== NADH dehydrogenase [ubiquinone] 1 beta subcomplex subunit 3 (ndub-3), Caenorhabditis elegans ==

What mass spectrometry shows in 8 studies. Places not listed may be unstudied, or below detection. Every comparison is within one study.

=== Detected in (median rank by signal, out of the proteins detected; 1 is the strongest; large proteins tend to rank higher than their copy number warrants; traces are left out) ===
- intestine: no. 620 of 2200 (1 study)
- whole organism: no. 1100 of 5100 (3 studies, 770 to 1400)
- L4 larva: no. 860 of 1700 (1 study)
- whole animal: no. 1600 of 4700 (2 studies, 1300 to 2000)

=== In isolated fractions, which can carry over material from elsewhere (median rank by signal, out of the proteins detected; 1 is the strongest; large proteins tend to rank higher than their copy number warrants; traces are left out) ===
- whole animal, polysomes: no. 520 of 2900 (1 study)
- whole animal, insoluble fraction: no. 810 of 3900 (1 study)